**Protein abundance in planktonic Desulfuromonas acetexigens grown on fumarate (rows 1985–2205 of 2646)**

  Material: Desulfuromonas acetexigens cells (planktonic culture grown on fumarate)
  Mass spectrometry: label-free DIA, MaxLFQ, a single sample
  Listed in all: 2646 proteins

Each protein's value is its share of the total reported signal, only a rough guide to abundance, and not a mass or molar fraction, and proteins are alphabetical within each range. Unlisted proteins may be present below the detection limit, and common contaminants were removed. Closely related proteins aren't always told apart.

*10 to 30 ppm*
ablA (L-lysine 2,3-aminomutase) [A0A550JBE7]; bioA (Adenosylmethionine-8-amino-7-oxononanoate aminotransferase) [A0A550JLR7]; cbiQ (Cobalt ECF transporter T component CbiQ) [A0A550JJ21]; cmoB (tRNA U34 carboxymethyltransferase) [A0A550JFA3]; cobC (Alpha-ribazole phosphatase) [A0A550JIW2]; cobQ (Cobyric acid synthase) [A0A550J3N4]; deoB (Phosphopentomutase) [A0A550J8V6]; dksA (RNA polymerase-binding transcription factor DksA) [A0A550J508]; FL622_00020 (Chromosomal replication initiator protein DnaA) [A0A550JK64]; FL622_00135 (TIGR00725 family protein) [A0A550JKA2]; FL622_00225 (PAS domain S-box protein) [A0A550JKC7]; FL622_00280 (Fic family protein) [A0A550JKB0]; FL622_00295 (ABC transporter permease) [A0A550JKF6]; FL622_00355 (MFS transporter) [A0A550JKC2]; FL622_00495 (CRISPR-associated helicase/endonuclease Cas3) [A0A550JKJ0]; FL622_00540 (Response regulator) [A0A550JKI4]; FL622_00640 (Right handed beta helix domain-containing protein) [A0A550JKH5]; FL622_00765 (Tetratricopeptide repeat protein) [A0A550JKN5]; FL622_00855 (DUF2238 domain-containing protein) [A0A550JKL9]; FL622_01125 (DUF1540 domain-containing protein) [A0A550JKT8]; FL622_01480 (Type II toxin-antitoxin system RelE/ParE family toxin) [A0A550JKY7]; FL622_01580 (Helix-turn-helix domain-containing protein) [A0A550JL07]; FL622_01635 (Deoxyguanosinetriphosphate triphosphohydrolase-like protein) [A0A550JL20]; FL622_01975 (Nitroreductase) [A0A550JL91].
FL622_02075 (Pseudouridine synthase) [A0A550JLB4]; FL622_02165 (Ribosomal RNA small subunit methyltransferase E) [A0A550JLD1]; FL622_02245 (CRISPR system precrRNA processing endoribonuclease RAMP protein Cas6) [A0A550JLD6]; FL622_02350 (M48 family metalloprotease) [A0A550JLF3]; FL622_02395 (SAM-dependent methyltransferase) [A0A550JLF4]; FL622_02400 (HNH nuclease family protein) [A0A550JLH3]; FL622_02665 (Efflux RND transporter permease subunit) [A0A550JLM3]; FL622_02670 (Uncharacterized protein) [A0A550JLK8]; FL622_02815 (NAD(P)H-dependent dehydrogenase/reductase) [A0A550JLN6]; FL622_02835 (ABC transporter ATP-binding protein) [A0A550JLP0]; FL622_02860 (Transposase) [A0A550JIK0]; FL622_02885 (Toll/interleukin-1 receptor domain-containing protein) [A0A550JIJ7]; FL622_02990 (Response regulator) [A0A550JIQ2]; FL622_03275 (Histone deacetylase family protein) [A0A550JIT7]; FL622_03530 (DUF4124 domain-containing protein) [A0A550JIY6]; FL622_03595 (CoA pyrophosphatase) [A0A550JIY4]; FL622_03710 (MBL fold metallo-hydrolase) [A0A550JJ16]; FL622_03935 (PLP-dependent transferase) [A0A550JJ43]; FL622_03990 (DUF507 family protein) [A0A550JJ64]; FL622_04040 (Uncharacterized protein) [A0A550JJ74]; FL622_04135 (TIGR01212 family radical SAM protein) [A0A550JJ92]; FL622_04255 (ComEA family DNA-binding protein) [A0A550JJC1]; FL622_04435 (PEP-CTERM/exosortase system-associated acyltransferase) [A0A550JJF0]; FL622_04495 (FemAB family PEP-CTERM system-associated protein) [A0A550JJJ0].
FL622_04525 (DUF5935 domain-containing protein) [A0A550JJH5]; FL622_04530 (Lipopolysaccharide biosynthesis protein) [A0A550JJH6]; FL622_04870 (Amidohydrolase family protein) [A0A550JH31]; FL622_04970 (ABC transporter substrate-binding protein) [A0A550JH86]; FL622_05045 (Transcriptional regulator) [A0A550JH77]; FL622_05065 (MFS transporter) [A0A550JHA8]; FL622_05090 (Tyrosine-type recombinase/integrase) [A0A550JH89]; FL622_05235 (Type II toxin-antitoxin system PemK/MazF family toxin) [A0A550JHB4]; FL622_05310 (NAD-dependent epimerase/dehydratase family protein) [A0A550JHC6]; FL622_05585 (Uncharacterized protein) [A0A550JHH5]; FL622_05700 (LysR family transcriptional regulator) [A0A550JHI6]; FL622_05865 (Type II toxin-antitoxin system MqsA family antitoxin) [A0A550JHL7]; FL622_05960 (Transport permease protein) [A0A550JHP1]; FL622_05970 (GxxExxY protein) [A0A550JHQ9]; FL622_06060 (Protein kinase domain-containing protein) [A0A550JHQ6]; FL622_06285 (histidine kinase) [A0A550JHU7]; FL622_06305 (TrkA family potassium uptake protein) [A0A550JHU0]; FL622_06325 (SLC13 family permease) [A0A550JHW9]; FL622_06470 (Site-specific integrase) [A0A550JG93]; FL622_06645 (DUF58 domain-containing protein) [A0A550JGB6]; FL622_06680 (DUF1016 domain-containing protein) [A0A550JGC8]; FL622_06690 (Restriction endonuclease subunit S) [A0A550JGC1]; FL622_06705 (Type I restriction enzyme endonuclease subunit) [A0A550JGG9]; FL622_06770 (Winged helix-turn-helix transcriptional regulator) [A0A550JGE6].
FL622_06800 (PilZ domain-containing protein) [A0A550JGD8]; FL622_07045 (DUF1015 domain-containing protein) [A0A550JGJ4]; FL622_07070 (Citrate synthase) [A0A550JGK2]; FL622_07075 (Citrate synthase (unknown stereospecificity)) [A0A550JH16]; FL622_07130 (Chemotaxis protein methyltransferase) [A0A550JGL3]; FL622_07260 (Iron-containing alcohol dehydrogenase) [A0A550JGN0]; FL622_07300 (HEPN domain-containing protein) [A0A550JGP0]; FL622_07435 (Hydrogenase maturation protease) [A0A550JGS4]; FL622_07495 (Pyridoxamine 5'-phosphate oxidase family protein) [A0A550JGV2]; FL622_07620 (DUF1579 domain-containing protein) [A0A550JGT5]; FL622_07630 (2-oxoacid ferredoxin oxidoreductase) [A0A550JGT3]; FL622_07650 (Flavodoxin family protein) [A0A550JGY8]; FL622_07765 (Response regulator) [A0A550JGX0]; FL622_07845 (Transporter) [A0A550JGZ2]; FL622_07855 (dTTP/UTP pyrophosphatase) [A0A550JH19]; FL622_07900 (histidine kinase) [A0A550JH12]; FL622_07905 (Sigma-54-dependent Fis family transcriptional regulator) [A0A550JH24]; FL622_08000 (Uncharacterized protein) [A0A550JET1]; FL622_08135 (CheW-like domain-containing protein) [A0A550JEZ8]; FL622_08305 (Ribosomal RNA small subunit methyltransferase E) [A0A550JF25]; FL622_08365 (precorrin-2 dehydrogenase) [A0A550JF05]; FL622_08705 (Putative mRNA interferase YoeB) [A0A550JF86]; FL622_08780 (1-acyl-sn-glycerol-3-phosphate acyltransferase) [A0A550JFN6]; FL622_08830 (Beta-ketoacyl synthase) [A0A550JFB3].
FL622_08835 (PAS domain S-box protein) [A0A550JFD0]; FL622_08895 (PIN domain-containing protein) [A0A550JFB0]; FL622_08910 (Sigma-54-dependent Fis family transcriptional regulator) [A0A550JFB1]; FL622_08935 (Type II toxin-antitoxin system RelE/ParE family toxin) [A0A550JFD7]; FL622_09000 (Restriction endonuclease subunit S) [A0A550JFC2]; FL622_09005 (site-specific DNA-methyltransferase (adenine-specific)) [A0A550JFF2]; FL622_09195 (TRAP transporter small permease protein) [A0A550JFH7]; FL622_09210 (TRAP transporter small permease protein) [A0A550JFG9]; FL622_09370 (Na/Pi cotransporter family protein) [A0A550JCY4]; FL622_09440 (Radical SAM protein) [A0A550JD81]; FL622_09660 (Zinc dependent phospholipase C family protein) [A0A550JD47]; FL622_09720 (Iron ABC transporter permease) [A0A550JD92]; FL622_09730 (Toll/interleukin-1 receptor domain-containing protein) [A0A550JD98]; FL622_09775 (DUF479 domain-containing protein) [A0A550JDA4]; FL622_09820 (Thioesterase family protein) [A0A550JDA8]; FL622_09950 (Acyl-ACP thioesterase) [A0A550JDD2]; FL622_10020 (HAD family hydrolase) [A0A550JDF8]; FL622_10335 (Transcriptional regulator) [A0A550JDL6]; FL622_10340 (Nucleotidyl transferase AbiEii/AbiGii toxin family protein) [A0A550JDK1]; FL622_10580 (PilZ domain-containing protein) [A0A550JBD3]; FL622_10630 (DUF4433 domain-containing protein) [A0A550JBE9]; FL622_10835 (Pirin family protein) [A0A550JBE6]; FL622_10970 (Ferritin) [A0A550JBH8]; FL622_11235 (DUF302 domain-containing protein) [A0A550JBW8].
FL622_11245 (UPF0251 protein FL622_11245) [A0A550JBX8]; FL622_11360 (LysR family transcriptional regulator) [A0A550JAZ7]; FL622_11520 (KamA family radical SAM protein) [A0A550JAN0]; FL622_11600 (Virulence RhuM family protein) [A0A550JAR8]; FL622_11610 (Virulence RhuM family protein) [A0A550JAW4]; FL622_11650 (histidine kinase) [A0A550JAJ3]; FL622_11690 (Peptidyl-prolyl cis-trans isomerase) [A0A550JAR0]; FL622_11700 (Uncharacterized protein) [A0A550JAK2]; FL622_11705 (M48 family metallopeptidase) [A0A550JAL4]; FL622_11720 (Transporter) [A0A550JAZ0]; FL622_11735 (Sigma-54-dependent Fis family transcriptional regulator) [A0A550JAP7]; FL622_11780 (Class I SAM-dependent methyltransferase) [A0A550JAL8]; FL622_11815 (Prepilin-type N-terminal cleavage/methylation domain-containing protein) [A0A550JAU0]; FL622_11820 (Prepilin-type N-terminal cleavage/methylation domain-containing protein) [A0A550JAM8]; FL622_12075 (Cell division protein ZapB) [A0A550JAS7]; FL622_12225 (CheW-like domain-containing protein) [A0A550J981]; FL622_12240 (DUF2914 domain-containing protein) [A0A550J8V4]; FL622_12395 (Glycoside hydrolase family 3) [A0A550J8Z2]; FL622_12435 (Transcriptional regulator) [A0A550J9B6]; FL622_12450 (Molybdopterin synthase catalytic subunit) [A0A550J900]; FL622_12455 (Uncharacterized protein) [A0A550J939]; FL622_12480 (KAP NTPase domain-containing protein) [A0A550J947]; FL622_12675 (Cytochrome b) [A0A550J942]; FL622_12755 (Uncharacterized protein) [A0A550J9H5].
FL622_13225 (Uncharacterized protein) [A0A550J8C5]; FL622_13255 (Translocation and assembly module subunit TamA) [A0A550J8Q1]; FL622_13305 (Uncharacterized protein) [A0A550J8R3]; FL622_13315 (Energy transducer TonB) [A0A550J8E0]; FL622_13430 (Porin) [A0A550J8G2]; FL622_13585 (ABC transporter ATP-binding protein) [A0A550J7U6]; FL622_13670 (NAD(P)/FAD-dependent oxidoreductase) [A0A550J7V2]; FL622_13710 (Peptidase) [A0A550J7X6]; FL622_13750 (Carbon starvation protein A) [A0A550J7X0]; FL622_13760 (Type II toxin-antitoxin system RelE/ParE family toxin) [A0A550J7X3]; FL622_13770 (Type II toxin-antitoxin system RelE/ParE family toxin) [A0A550J8C7]; FL622_13815 (J domain-containing protein) [A0A550J7Z3]; FL622_13825 (PHP domain-containing protein) [A0A550J8A3]; FL622_14120 (WYL domain-containing protein) [A0A550J7A6]; FL622_14215 (MBL fold metallo-hydrolase) [A0A550J7C9]; FL622_14580 (Tetratricopeptide repeat protein) [A0A550J6N7]; FL622_14675 (VWA-like domain-containing protein) [A0A550J797]; FL622_14805 (UPF0102 protein FL622_14805) [A0A550J6U4]; FL622_14865 (CoA pyrophosphatase) [A0A550J777]; FL622_14960 (DUF3322 and DUF2220 domain-containing protein) [A0A550J6P5]; FL622_14970 (DUF4194 domain-containing protein) [A0A550J6E5]; FL622_14975 (DUF3375 domain-containing protein) [A0A550J6A0]; FL622_15095 (Erythromycin esterase family protein) [A0A550J6B8]; FL622_15130 (Probable membrane transporter protein) [A0A550J6M4].
FL622_15260 (NUDIX hydrolase) [A0A550J6J0]; FL622_15395 (histidine kinase) [A0A550J624]; FL622_15485 (Rhomboid family intramembrane serine protease) [A0A550J659]; FL622_15500 (DUF2520 domain-containing protein) [A0A550J685]; FL622_15515 (D-2-hydroxyacid dehydrogenase) [A0A550J620]; FL622_15565 (Phenol degradation protein meta) [A0A550J669]; FL622_15760 (PAS domain S-box protein) [A0A550J5S9]; FL622_15850 (4Fe-4S dicluster domain-containing protein) [A0A550J5V4]; FL622_15865 (Hydrogenase iron-sulfur subunit) [A0A550J5Z4]; FL622_15870 (Fe-S oxidoreductase) [A0A550J5Y9]; FL622_15875 (Heterodisulfide reductase subunit A) [A0A550J5T3]; FL622_16195 (Type II toxin-antitoxin system HipA family toxin) [A0A550J5P0]; FL622_16235 (IS1380 family transposase) [A0A550J593]; FL622_16250 (Uncharacterized protein) [A0A550J5H7]; FL622_16265 (Uncharacterized protein) [A0A550J586]; FL622_16280 (Hydrogenase) [A0A550J589]; FL622_16325 (DEAD/DEAH box helicase) [A0A550J5A0]; FL622_16370 (Methyl-accepting chemotaxis protein) [A0A550J5K0]; FL622_16415 (YncE family protein) [A0A550J5K4]; FL622_16475 (DNA ligase) [A0A550J523]; FL622_16585 (Molecular chaperone TorD family protein) [A0A550J520]; FL622_16595 (Cytochrome c3 family protein) [A0A550J516]; FL622_16660 (ATP-binding protein) [A0A550J3R3]; FL622_16720 (DUF488 domain-containing protein) [A0A550J3S1].
FL622_16825 (Prevent host death protein Phd antitoxin) [A0A550J3N8]; FL622_17020 (Cobalamin biosynthesis protein CbiG) [A0A550J3H8]; FL622_17205 (IS66 family transposase) [A0A550J2S9]; FL622_17240 (SagB/ThcOx family dehydrogenase) [A0A550J2X1]; flgK (Flagellar hook-associated protein 1) [A0A550JGL5]; flgM (Negative regulator of flagellin synthesis) [A0A550JGM5]; grpE (Protein GrpE) [A0A550J5J1]; hypF (Carbamoyltransferase HypF) [A0A550JDK8]; metXA (Homoserine O-acetyltransferase) [A0A550JJ54]; miaA (tRNA dimethylallyltransferase) [A0A550JGB5]; mnmA (tRNA-specific 2-thiouridylase MnmA) [A0A550JLB1]; mobA (Molybdenum cofactor guanylyltransferase) [A0A550JJP5]; modA (Molybdate ABC transporter substrate-binding protein) [A0A550JDC9]; mrdA (Penicillin-binding protein 2) [A0A550JB14]; msrA (Peptide methionine sulfoxide reductase MsrA) [A0A550JDC0]; nudC (NAD(+) diphosphatase) [A0A550J809]; pdxA (4-hydroxythreonine-4-phosphate dehydrogenase) [A0A550JFK4]; pglZ (BREX-3 system phosphatase PglZ) [A0A550J4Z1]; prmC (Release factor glutamine methyltransferase) [A0A550JJ37]; recF (DNA replication and repair protein RecF) [A0A550J5H5]; rlpA (Endolytic peptidoglycan transglycosylase RlpA) [A0A550JLF0]; rsgA (Small ribosomal subunit biogenesis GTPase RsgA) [A0A550J6D3]; rsmG (Ribosomal RNA small subunit methyltransferase G) [A0A550J5I1]; thiF (Sulfur carrier protein ThiS adenylyltransferase ThiF) [A0A550JAW8].
trpF (N-(5'-phosphoribosyl)anthranilate isomerase) [A0A550JL09]; uvrB (UvrABC system protein B) [A0A550JBK1]; ybaK (Cys-tRNA(Pro)/Cys-tRNA(Cys) deacylase) [A0A550J689]; yjjJ (Type II toxin-antitoxin system HipA family toxin YjjJ) [A0A550J3Z1]; zupT (Zinc transporter ZupT) [A0A550JH00].